Neural cell adhesion molecule 1 (NCAM1) in Homo sapiens (entries 1 to 205 of 615)

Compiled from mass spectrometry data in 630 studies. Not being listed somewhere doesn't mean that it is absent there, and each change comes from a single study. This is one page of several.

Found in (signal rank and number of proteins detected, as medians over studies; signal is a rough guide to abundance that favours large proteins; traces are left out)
iPSC-derived neural cells — #12 of 8300 (1 study)
iPSC-derived neuronal cells — #43 of 7600 (1 study)
pluripotent stem cell-derived neurons — #38 of 4100 (1 study)
temporal cortex — #52 of 4800 (2 studies, 38 to 65)
perirhinal cortex — #64 of 4900 (1 study)
induced neurons — #70 of 5900 (5 studies, 58 to 340)
medulloblastoma — #82 of 7700 (2 studies, 69 to 95)
cerebral cortex — #64 of 4600 (6 studies, 36 to 130)
cerebellum — #60 of 3700 (5 studies, 36 to 120)
entorhinal cortex — #69 of 4800 (1 study)
hippocampus — #70 of 4100 (4 studies, 53 to 120)
hippocampal graft (Homo sapiens with Mus musculus) — #95 of 7600 (1 study)
retina — #71 of 4100 (2 studies, 36 to 110)
medulloblastoma tumor — #100 of 8300 (1 study)
prefrontal cortex — #47 of 1600 (3 studies, 45 to 270)
iPSC-derived cardioids — #81 of 4600 (1 study)
olfactory bulb — #69 of 3000 (2 studies, 37 to 100)
iPSC-derived dopaminergic neurons — #120 of 8800 (1 study)
CA1 region of hippocampus — #95 of 5300 (1 study)
frontal cortex — #80 of 3500 (6 studies, 53 to 200)
iPSC-derived neurons — #110 of 6900 (5 studies, 100 to 720)
midbrain organoids — #92 of 4400 (2 studies, 30 to 160)
dorsolateral prefrontal cortex — #80 of 2800 (1 study)
brainstem — #96 of 4000 (1 study)
COR-L24 cells — #170 of 8500 (1 study)
subplate — #53 of 830 (1 study)
cortical organoids — #130 of 4800 (5 studies, 25 to 300)
cortical plate — #100 of 2600 (1 study)
cortical neurons — #100 of 2200 (1 study)
brain — #130 of 3200 (6 studies, 56 to 160)
dentate gyrus — #160 of 4900 (1 study)
iPSC-derived cortical neurons — #170 of 5500 (2 studies, 16 to 320)
middle temporal gyrus — #130 of 3200 (1 study)
white matter — #100 of 2000 (6 studies, 43 to 150)
Mast97 cells — #220 of 8700 (1 study)
cerebrospinal fluid — #62 of 680 (34 studies, middle half 51 to 87)
striatum — #70 of 840 (1 study)
spinal cord — #70 of 820 (1 study)
motor cortex — #140 of 3000 (1 study)
medulla oblongata — #140 of 2900 (1 study)
frontal lobe — #140 of 3000 (1 study)
skeletal muscle organoids — #78 of 920 (1 study)
temporal lobe — #160 of 3800 (1 study)
cerebellar white matter — #79 of 890 (1 study)
parietal cortex — #160 of 3700 (1 study)
iPSC-derived midbrain dopaminergic neurons — #230 of 6800 (2 studies, 81 to 370)
sensorimotor cortex — #160 of 3200 (1 study)
occipital cortex — #180 of 3800 (1 study)
MAST109 cells — #280 of 8700 (1 study)
cerebellar cortex — #100 of 1100 (2 studies, 85 to 120)
anterior lens capsule — #250 of 5500 (1 study)
DKFZ-BT40 cells — #260 of 5600 (1 study)
KCNR cells — #320 of 8700 (1 study)
amygdala — #140 of 1700 (1 study)
high-grade glioma — #210 of 3500 (2 studies, 150 to 260)
astrocytes — #270 of 5600 (1 study)
differentiated neural progenitor cells — #280 of 5900 (1 study)
neural retina — #100 of 810 (1 study)
glioblastoma — #230 of 3600 (7 studies, 110 to 4500)
substantia nigra — #210 of 3200 (4 studies, 63 to 250)
ventricular zone — #190 of 2600 (1 study)
epiretinal membrane — #130 of 1200 (1 study)
iPSC-derived skeletal muscle cells — #140 of 1200 (1 study)
cerebral organoids — #330 of 5400 (9 studies, middle half 150 to 490)
stem cell-derived cardiomyocyte aggregates — #280 of 4000 (1 study)
TT cells — #440 of 8100 (1 study)
astrocytes (Homo sapiens with Human immunodeficiency virus 1 with Severe acute respiratory syndrome coronavirus 2) — #380 of 5600 (1 study)
interventricular septum — #380 of 5400 (1 study)
glioblastoma tumor — #300 of 3100 (1 study)
iPSC-derived podocytes — #310 of 3400 (1 study)
BT40 cells — #360 of 4600 (1 study)
brain organoids (Homo sapiens with Oropouche virus) — #400 of 5200 (1 study)
NCI-H929 cells — #500 of 8500 (1 study)
SK-N-BE(2) cells — #460 of 6600 (2 studies, 270 to 650)
SK-N-BE(2) cells (Homo sapiens with Human alphaherpesvirus 3) — #420 of 5600 (1 study)
inner limiting membrane — #150 of 670 (1 study)
cardiac organoids — #430 of 5200 (2 studies, 300 to 550)
brain parenchyma — #140 of 570 (1 study)
SH-SY5Y cells — #520 of 7100 (15 studies, middle half 330 to 1200)
dorsal subventricular zone — #170 of 770 (1 study)
pheochromocytoma cells — #380 of 3600 (1 study)
astrocytes (Homo sapiens with Severe acute respiratory syndrome coronavirus 2) — #510 of 5600 (1 study)
GSC456 glioblastoma stem cells — #590 of 7000 (1 study)
craniopharyngioma — #420 of 3600 (1 study)
D283 Med cells — #730 of 9600 (1 study)
aqueous humor — #200 of 740 (6 studies, 140 to 270)
SK-N-SH cells — #440 of 3300 (1 study)
paraganglioma — #450 of 3500 (1 study)
right atrium — #570 of 5200 (2 studies, 560 to 570)
medial ganglionic eminence — #220 of 760 (1 study)
BT-549 cells — #690 of 7000 (3 studies, 540 to 1800)
IMR-32 cells — #470 of 3200 (1 study)
BE(2)-C cells — #610 of 5400 (2 studies, 410 to 820)
left atrial appendage — #390 of 2200 (1 study)
A673 cells — #690 of 6300 (1 study)
vestibular schwannoma — #200 of 530 (1 study)
left atrium — #650 of 5300 (1 study)
iris — #470 of 2800 (1 study)
ERα-CALUX cells — #620 of 4700 (1 study)
RD cells (Homo sapiens with Enterovirus A71) — #460 of 2600 (1 study)
brain capillary — #180 of 390 (1 study)
OCI-AML2 cells — #720 of 6100 (1 study)
differentiated SH-SY5Y cells — #340 of 1300 (1 study)
premotor cortex — #570 of 3700 (1 study)
pancreatic β-like cell spheroids — #460 of 2400 (1 study)
meninges — #500 of 2800 (2 studies, 70 to 940)
neuroblastoma cells — #470 of 2300 (2 studies, 67 to 860)
lens — #290 of 880 (2 studies, 280 to 300)
SK-N-SH cells (Homo sapiens with Japanese encephalitis virus) — #550 of 3200 (1 study)
iPSC-derived cardiomyocytes — #560 of 3300 (7 studies, 190 to 1600)
pancreatic neuroendocrine neoplasm — #830 of 7000 (1 study)
lateral ganglionic eminence — #280 of 770 (1 study)
urine — #330 of 1100 (11 studies, middle half 250 to 430)
451Lu cells — #640 of 4000 (1 study)
left ventricle — #730 of 5000 (5 studies, 700 to 1100)
RH36 cells — #680 of 4300 (1 study)
OPM-2 cells — #960 of 8100 (1 study)
SK-N-SH cells (Homo sapiens with West Nile virus) — #610 of 3200 (1 study)
iPSC-derived cardiac cells — #910 of 6800 (1 study)
colon submucosa/wall — #600 of 3000 (1 study)
vitreous humor — #270 of 600 (4 studies, 260 to 340)
NB1 cells — #1000 of 8300 (2 studies, 330 to 1700)
KG-1a cells — #860 of 6000 (1 study)
telencephalic organoids — #860 of 5900 (1 study)
neurons — #870 of 5800 (1 study)
heart — #610 of 2800 (5 studies, 280 to 1300)
LGG275 astrocytoma cells — #850 of 5300 (1 study)
PeTa cells — #710 of 3700 (1 study)
right atrial appendage — #740 of 3900 (1 study)
adrenal gland — #940 of 6300 (3 studies, 630 to 950)
THP-1 cells (Homo sapiens with Semliki Forest virus) — #840 of 4900 (1 study)
SK-N-BE(2)-C cells — #830 of 4700 (1 study)
neural progenitor cells — #980 of 6500 (4 studies, 410 to 1300)
diffuse intrinsic pontine glioma cells — #630 of 2600 (1 study)
THP-1 cells — #890 of 5100 (7 studies, 550 to 3200)
IGROV1 cells — #920 of 5200 (1 study)
olfactory mucosa — #740 of 3300 (1 study)
blood plasma — #300 of 560 (12 studies, middle half 270 to 340)
blood serum — #270 of 450 (5 studies, 200 to 750)
giant cell tumor of bone cells — #1100 of 7000 (1 study)
neural stem cell spheroids — #680 of 2600 (1 study)
Purkinje cells — #770 of 3400 (1 study)
myotubes — #670 of 2500 (3 studies, 80 to 1200)
urinary bladder — #920 of 4600 (1 study)
ovary — #820 of 3600 (2 studies, 720 to 930)
KURAMOCHI cells — #990 of 5100 (1 study)
iPSC-derived myoblasts — #1100 of 5700 (1 study)
MKL-1 cells (Homo sapiens with Merkel cell polyomavirus) — #880 of 3900 (1 study)
heart left ventricle — #920 of 4300 (4 studies, 310 to 1400)
patient-derived glioblastoma cells — #900 of 4100 (1 study)
colon — #940 of 4300 (6 studies, 350 to 1700)
double-positive cells — #1100 of 5800 (1 study)
muscle-tendon tissue — #830 of 3000 (1 study)
metastatic pancreatic ductal adenocarcinoma tumor — #1300 of 7000 (1 study)
neural stem cells — #1400 of 8400 (2 studies, 1300 to 1500)
OVSAHO cells — #1100 of 5000 (1 study)
Merkel cell carcinoma xenograft tumor (Homo sapiens with Mus musculus) — #1600 of 11000 (1 study)
NBL-S cells — #980 of 3900 (1 study)
right ventricle myocardium — #820 of 2600 (1 study)
A-498 cells — #1400 of 7400 (1 study)
Flp-In T-REx 293 cells — #1500 of 8300 (1 study)
embryoid bodies — #1400 of 7200 (1 study)
left ventricle myocardium — #860 of 2700 (2 studies, 540 to 1200)
NCI-H660 cells — #1700 of 9500 (1 study)
breast cell lines — #850 of 2300 (1 study)
SaOS-2 cells — #1500 of 7000 (1 study)
trigeminal ganglion — #840 of 2300 (1 study)
teratoma — #1000 of 3400 (1 study)
sural nerve — #550 of 920 (1 study)
colon mucosa — #1200 of 4600 (2 studies, 1200 to 1300)
AML cells — #1400 of 6200 (2 studies, 730 to 2100)
myocardium — #990 of 2800 (1 study)
differentiated neurons — #1100 of 3200 (1 study)
brainstem organoids — #1100 of 3000 (1 study)
DAOY cells — #1500 of 5900 (2 studies, 1000 to 1900)
iPSC-derived midbrain progenitor cells — #1600 of 6700 (1 study)
NIH:OVCAR-3 cells — #1400 of 4900 (1 study)
OCI-AML3 cells — #1400 of 5100 (2 studies, 680 to 2200)
WaGa cells (Homo sapiens with Merkel cell polyomavirus) — #1300 of 4200 (1 study)
OCI-AML5 cells — #1600 of 5900 (1 study)
U937 cells — #1700 of 6800 (2 studies, 1500 to 1900)
kidney organoids — #1300 of 3800 (2 studies, 1000 to 1600)
myoblasts — #1100 of 2700 (2 studies, 850 to 1300)
glioblastoma stem cells — #1100 of 2900 (2 studies, 820 to 1400)
cardiac microtissue — #1200 of 3300 (1 study)
glioblastoma primary cells — #1200 of 3200 (1 study)
HLE-B3 cells — #1500 of 4600 (1 study)
CD8+ T cell clones — #1200 of 2800 (1 study)
seminal vesicle — #930 of 1800 (1 study)
myoblasts (Homo sapiens with Zika virus) — #1300 of 3300 (1 study)
mitral valve — #1200 of 3000 (1 study)
glioma stem cells — #1900 of 7000 (3 studies, 510 to 3400)
ReN-derived astrocytes — #1100 of 2300 (1 study)
skull — #1500 of 4200 (2 studies, 1200 to 1700)
thoracic aorta — #1900 of 6800 (1 study)
transplanted colon organoids — #1600 of 4700 (1 study)
LPS141 cells — #2100 of 8200 (1 study)
appendix — #1100 of 2000 (1 study)
iPSC-derived astrocytes — #2000 of 6800 (4 studies, 140 to 3300)
amniotic fluid — #1000 of 1700 (2 studies, 850 to 1100)
podocytes — #1300 of 2900 (1 study)
adrenal medulla — #1200 of 2400 (1 study)
NCI-H1650 cells — #1400 of 3300 (1 study)
CD4+CCR6+ T cells — #1700 of 5000 (1 study)
femoral artery — #1500 of 3600 (1 study)